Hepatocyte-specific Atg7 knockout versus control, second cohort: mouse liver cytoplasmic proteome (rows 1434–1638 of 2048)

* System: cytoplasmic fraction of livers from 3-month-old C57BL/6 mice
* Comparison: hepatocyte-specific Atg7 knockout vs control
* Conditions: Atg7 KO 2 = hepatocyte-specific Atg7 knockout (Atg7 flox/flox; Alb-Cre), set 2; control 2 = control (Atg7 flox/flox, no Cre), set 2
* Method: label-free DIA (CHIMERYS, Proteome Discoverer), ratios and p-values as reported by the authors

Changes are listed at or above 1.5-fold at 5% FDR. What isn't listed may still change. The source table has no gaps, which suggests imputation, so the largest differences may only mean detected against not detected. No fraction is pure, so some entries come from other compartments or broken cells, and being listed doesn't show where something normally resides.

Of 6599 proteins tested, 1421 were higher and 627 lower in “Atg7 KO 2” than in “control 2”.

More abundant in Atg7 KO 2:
gene	protein	factor	q
Chchd2	Coiled-coil-helix-coiled-coil-helix domain-containing protein 2	2.5x	5e-05
Capn1	Calpain-1 catalytic subunit	2.5x	3e-06
Wdfy4	WD repeat- and FYVE domain-containing protein 4	2.5x	0.003
Ywhaz	14-3-3 protein zeta/delta	2.5x	2e-07
Becn1	Beclin-1	2.5x	0.0008
Apmap	Adipocyte plasma membrane-associated protein	2.5x	5e-08
Sdr39u1	Epimerase family protein SDR39U1	2.5x	0.001
Stx7	Syntaxin-7	2.5x	0.0002
Ap4s1	AP-4 complex subunit sigma-1	2.5x	0.04
Pex11b	Peroxisomal membrane protein 11B	2.5x	0.0001
Tmx1	Thioredoxin-related transmembrane protein 1	2.5x	5e-05
Sar1a	Small COPII coat GTPase SAR1A	2.5x	0.01
Pepd	Xaa-Pro dipeptidase	2.5x	4e-06
Fitm2	Acyl-coenzyme A diphosphatase FITM2	2.5x	0.006
Dap	Death-associated protein 1	2.5x	0.0001
Sh3glb1	Endophilin-B1	2.5x	0.04
Comtd1	Catechol O-methyltransferase domain-containing protein 1	2.5x	0.03
Tm9sf3	Transmembrane 9 superfamily member 3	2.5x	4e-05
Ppp4r3b	Serine/threonine-protein phosphatase 4 regulatory subunit 3B	2.4x	0.002
Apoa4	Apolipoprotein A-IV	2.4x	0.007
Smpd2	Sphingomyelin phosphodiesterase 2	2.4x	0.003
Wdr77	Methylosome protein WDR77	2.4x	4e-05
Pex26	Peroxisome assembly protein 26	2.4x	0.007
Mtmr14	Phosphatidylinositol-3,5-bisphosphate 3-phosphatase MTMR14	2.4x	0.0006
Maged1	Melanoma-associated antigen D1	2.4x	0.006
Anxa7	Annexin A7	2.4x	7e-06
Atg2a	Autophagy-related protein 2 homolog A	2.4x	0.0006
Znfx1	NFX1-type zinc finger-containing protein 1	2.4x	0.0007
Mydgf	Myeloid-derived growth factor	2.4x	8e-06
Nrbp1	Nuclear receptor-binding protein	2.4x	0.0006
Dapk3	Death-associated protein kinase 3	2.4x	0.01
Yrdc	Threonylcarbamoyl-AMP synthase	2.4x	9e-06
Bag6	Large proline-rich protein BAG6	2.4x	1e-06
Amdhd2	N-acetylglucosamine-6-phosphate deacetylase	2.4x	0.0003
Wdr41	WD repeat-containing protein 41	2.4x	0.001
Ccdc91	Coiled-coil domain-containing protein 91	2.4x	0.03
Dctn1	Dynactin subunit 1	2.4x	9e-05
Dst	Dystonin	2.4x	0.0007
Cap1	Adenylyl cyclase-associated protein 1	2.4x	0.0003
Tmem115	Transmembrane protein 115	2.4x	0.0006
Rraga	Ras-related GTP-binding protein A	2.4x	0.0003
Rpa1	Replication protein A 70 kDa DNA-binding subunit	2.4x	0.002
Rbm3	RNA-binding protein 3	2.4x	0.03
Uggt1	UDP-glucose:glycoprotein glucosyltransferase 1	2.4x	8e-05
Elp1	Elongator complex protein 1	2.4x	2e-06
Map2k1	Dual specificity mitogen-activated protein kinase kinase 1	2.4x	4e-05
Get3	ATPase GET3	2.4x	3e-06
Rps6ka1	Ribosomal protein S6 kinase alpha-1	2.4x	0.009
Map3k4	Mitogen-activated protein kinase kinase kinase 4	2.4x	0.02
Wdr1	WD repeat-containing protein 1	2.4x	4e-05
Tmem35b	Transmembrane protein 35B	2.4x	0.0005
Fam114a1	Protein Noxp20	2.4x	0.0002
Setd6	N-lysine methyltransferase SETD6	2.4x	0.0001
Renbp	N-acylglucosamine 2-epimerase	2.4x	0.04
Stk38l	Serine/threonine-protein kinase 38-like	2.4x	0.01
Ankrd44	Serine/threonine-protein phosphatase 6 regulatory ankyrin repeat subunit B	2.4x	0.01
Tsc2	Tuberin	2.4x	0.05
Gtf2f2	General transcription factor IIF subunit 2	2.4x	0.04
Tbc1d24	TBC1 domain family member 24	2.4x	0.002
Strn3	Striatin-3	2.4x	0.001
Rabac1	Prenylated Rab acceptor protein 1	2.4x	0.002
Mtap	S-methyl-5'-thioadenosine phosphorylase	2.4x	6e-06
Gstm6	Glutathione S-transferase Mu 6	2.4x	9e-06
Pgm3	Phosphoacetylglucosamine mutase	2.4x	5e-05
Srgap2	SLIT-ROBO Rho GTPase-activating protein 2	2.4x	0.02
Fkbp1a	Peptidyl-prolyl cis-trans isomerase FKBP1A	2.4x	6e-06
Capns1	Calpain small subunit 1	2.4x	7e-06
Lnpk	Endoplasmic reticulum junction formation protein lunapark	2.4x	0.0002
Aplp2	Amyloid beta precursor like protein 2	2.3x	0.004
Myo7a	Unconventional myosin-VIIa	2.3x	0.004
Pak2	Serine/threonine-protein kinase PAK 2	2.3x	0.0002
Vta1	Vacuolar protein sorting-associated protein VTA1 homolog	2.3x	1e-05
Rtn3	Reticulon-3	2.3x	2e-05
Tradd	Tumor necrosis factor receptor type 1-associated DEATH domain protein	2.3x	0.0001
Tmem38b	Trimeric intracellular cation channel type B	2.3x	3e-06
Snx7	Sorting nexin-7	2.3x	0.0002
Supt5h	Transcription elongation factor SPT5	2.3x	0.005
Pef1	Peflin	2.3x	5e-07
Pex19	Peroxisomal biogenesis factor 19	2.3x	0.002
Gemin5	Gem-associated protein 5	2.3x	0.002
Rexo2	Oligoribonuclease, mitochondrial	2.3x	8e-05
Chpt1	Cholinephosphotransferase 1	2.3x	0.03
Optn	Optineurin	2.3x	0.03
Acnat1	Acyl-coenzyme A amino acid N-acyltransferase 1	2.3x	0.005
Dph1	2-(3-amino-3-carboxypropyl)histidine synthase subunit 1	2.3x	0.008
Gmfb	Glia maturation factor beta	2.3x	0.004
Ctu2	Cytoplasmic tRNA 2-thiolation protein 2	2.3x	0.001
Srrm2	Serine/arginine repetitive matrix protein 2	2.3x	0.02
Vcl	Vinculin	2.3x	0.0001
Pcm1	Pericentriolar material 1 protein	2.3x	0.001
Adss2	Adenylosuccinate synthetase isozyme 2	2.3x	1e-06
Chmp5	Charged multivesicular body protein 5	2.3x	4e-05
Dlgap4	Disks large-associated protein 4	2.3x	0.005
Tbce	Tubulin-specific chaperone E	2.3x	0.0005
Pdxdc1	Pyridoxal-dependent decarboxylase domain-containing protein 1	2.3x	2e-05
Tmem259	Membralin	2.3x	0.0003
Tubb5	Tubulin beta-5 chain	2.3x	0.0009
Baat	Bile acid-CoA:amino acid N-acyltransferase	2.3x	0.004
Prxl2a	Peroxiredoxin-like 2A	2.3x	0.0006
Ugt1a6	UDP-glucuronosyltransferase 1A6	2.3x	0.009
Hpx	Hemopexin	2.3x	0.0002
Slc9a6	Sodium/hydrogen exchanger 6	2.3x	0.0001
Napg	Gamma-soluble NSF attachment protein	2.3x	4e-07
Bcap29	B-cell receptor-associated protein 29	2.3x	0.02
Pla2g6	85/88 kDa calcium-independent phospholipase A2	2.3x	0.007
Asrgl1	Isoaspartyl peptidase/L-asparaginase	2.3x	0.0002
C1galt1c1	C1GALT1-specific chaperone 1	2.3x	0.002
Raf1	RAF proto-oncogene serine/threonine-protein kinase	2.3x	0.0004
Edem3	ER degradation-enhancing alpha-mannosidase-like protein 3	2.3x	0.001
Ipo13	Importin-13	2.3x	0.05
Inf2	Inverted formin-2	2.3x	0.005
Gclm	Glutamate--cysteine ligase regulatory subunit	2.3x	8e-07
Tmem168	Transmembrane protein 168	2.3x	0.0001
Cops7b	COP9 signalosome complex subunit 7b	2.3x	0.03
Map4	Microtubule-associated protein 4	2.3x	3e-05
Vcpip1	Deubiquitinating protein VCPIP1	2.3x	6e-06
Habp4	Intracellular hyaluronan-binding protein 4	2.3x	0.007
Sacm1l	Phosphatidylinositol-3-phosphatase SAC1	2.3x	3e-06
Dtymk	Thymidylate kinase	2.3x	0.0001
Alg8	Dolichyl pyrophosphate Glc1Man9GlcNAc2 alpha-1,3-glucosyltransferase	2.3x	0.005
Ubqln1	Ubiquilin-1	2.3x	2e-07
Nmi	N-myc-interactor	2.3x	0.0002
Tbc1d5	TBC1 domain family member 5	2.3x	0.005
Rab6a	Ras-related protein Rab-6A	2.3x	5e-06
Lrrfip1	Leucine-rich repeat flightless-interacting protein 1	2.3x	0.0001
Map1s	Microtubule-associated protein 1S	2.3x	7e-05
Eif2d	Eukaryotic translation initiation factor 2D	2.3x	0.0001
Ywhah	14-3-3 protein eta	2.3x	0.0001
Derl2	Derlin-2	2.3x	2e-06
Gsk3b	Glycogen synthase kinase-3 beta	2.2x	5e-06
Ttc1	Tetratricopeptide repeat protein 1	2.2x	0.0002
Rap1b	Ras-related protein Rap-1b	2.2x	0.03
Zyx	Zyxin	2.2x	0.02
Txnrd3	Thioredoxin reductase 3	2.2x	2e-05
Prdx4	Peroxiredoxin-4	2.2x	0.0002
Amfr	E3 ubiquitin-protein ligase AMFR	2.2x	0.003
Ythdf2	YTH domain-containing family protein 2	2.2x	0.04
Selenof	Selenoprotein F	2.2x	4e-05
Odr4	Protein odr-4 homolog	2.2x	2e-06
Sri	Sorcin	2.2x	0.0002
Tpm1	Tropomyosin alpha-1 chain	2.2x	0.0001
Sh3gl1	Endophilin-A2	2.2x	0.003
Ttll12	Tubulin--tyrosine ligase-like protein 12	2.2x	1e-06
Nup155	Nuclear pore complex protein Nup155	2.2x	0.03
Strip1	Striatin-interacting protein 1	2.2x	0.002
Ptpn9	Tyrosine-protein phosphatase non-receptor type 9	2.2x	0.04
Unc45a	Protein unc-45 homolog A	2.2x	0.002
Usp25	Ubiquitin carboxyl-terminal hydrolase 25	2.2x	0.002
Tbcb	Tubulin-folding cofactor B	2.2x	0.002
Lpcat3	Lysophospholipid acyltransferase 5	2.2x	0.0001
Fcsk	L-fucose kinase	2.2x	0.0005
Rbpms	RNA-binding protein with multiple splicing	2.2x	0.0003
Zng1	Zinc-regulated GTPase metalloprotein activator 1	2.2x	0.003
Prmt1	Protein arginine N-methyltransferase 1	2.2x	0.0006
Rarres2	Retinoic acid receptor responder protein 2	2.2x	0.02
Yipf3	Protein YIPF3	2.2x	0.02
Erlin2	Erlin-2	2.2x	0.0003
Uba6	Ubiquitin-like modifier-activating enzyme 6	2.2x	7e-06
Ppfibp1	Liprin-beta-1	2.2x	0.01
Pgm2	Phosphopentomutase	2.2x	0.03
Pld3	5'-3' exonuclease PLD3	2.2x	0.001
Cyb5d2	Neuferricin	2.2x	0.0005
Ggct	Gamma-glutamylcyclotransferase	2.2x	0.02
Hmgb2	High mobility group protein B2	2.2x	0.006
Hk1	Hexokinase-1	2.2x	0.001
Ikbkb	Inhibitor of nuclear factor kappa-B kinase subunit beta	2.2x	0.02
Alg3	Dol-P-Man:Man(5)GlcNAc(2)-PP-Dol alpha-1,3-mannosyltransferase	2.2x	0.0007
Ube2j1	Ubiquitin-conjugating enzyme E2 J1	2.2x	3e-06
Atox1	Copper transport protein ATOX1	2.2x	1e-06
Nufip2	FMR1-interacting protein NUFIP2	2.2x	0.002
Fut11	GDP-fucose protein O-fucosyltransferase 4	2.2x	0.02
Wwox	WW domain-containing oxidoreductase	2.2x	0.01
Adprh	ADP-ribosylhydrolase ARH1	2.2x	0.003
Cog8	Conserved oligomeric Golgi complex subunit 8	2.2x	0.001
Hspbp1	Hsp70-binding protein 1	2.2x	0.0008
Prpsap2	Phosphoribosyl pyrophosphate synthase-associated protein 2	2.2x	0.0002
Slc39a11	Zinc transporter ZIP11	2.2x	0.0005
Cnpy2	Protein canopy homolog 2	2.1x	5e-06
Rab3gap2	Rab3 GTPase-activating protein non-catalytic subunit	2.1x	0.001
Gpx4	Phospholipid hydroperoxide glutathione peroxidase GPX4	2.1x	4e-07
Atp2a2	Sarcoplasmic/endoplasmic reticulum calcium ATPase 2	2.1x	3e-05
Vipas39	Spermatogenesis-defective protein 39 homolog	2.1x	0.04
Atp6v1c1	V-type proton ATPase subunit C 1	2.1x	2e-05
Eif6	Eukaryotic translation initiation factor 6	2.1x	9e-07
Lzic	Protein LZIC	2.1x	0.005
Pih1d1	PIH1 domain-containing protein 1	2.1x	0.04
Psmd10	26S proteasome non-ATPase regulatory subunit 10	2.1x	4e-05
Itgav	Integrin alpha-V	2.1x	0.02
Inpp1	Inositol polyphosphate 1-phosphatase	2.1x	0.0006
Ap5b1	AP-5 complex subunit beta-1	2.1x	0.004
Ldhb	L-lactate dehydrogenase B chain	2.1x	0.01
Pik3r4	Phosphoinositide 3-kinase regulatory subunit 4	2.1x	0.0002
Ngly1	Peptide-N(4)-(N-acetyl-beta-glucosaminyl)asparagine amidase	2.1x	0.0001
Cdc16	Cell division cycle protein 16 homolog	2.1x	0.03
Prrc2c	Protein PRRC2C	2.1x	1e-05
Clptm1l	Lipid scramblase CLPTM1L	2.1x	8e-05
Alg9	Alpha-1,2-mannosyltransferase ALG9	2.1x	0.005
Tmem135	Transmembrane protein 135	2.1x	0.0008
Rft1	Man(5)GlcNAc(2)-PP-dolichol translocation protein RFT1	2.1x	0.02
Gale	UDP-glucose 4-epimerase	2.1x	0.0001
Abcc3	ATP-binding cassette sub-family C member 3	2.1x	0.0005
Cst3	Cystatin-C	2.1x	0.007
Cog1	Conserved oligomeric Golgi complex subunit 1	2.1x	0.0003
Rhoa	Transforming protein RhoA	2.1x	6e-06
Mpi	Mannose-6-phosphate isomerase	2.1x	8e-07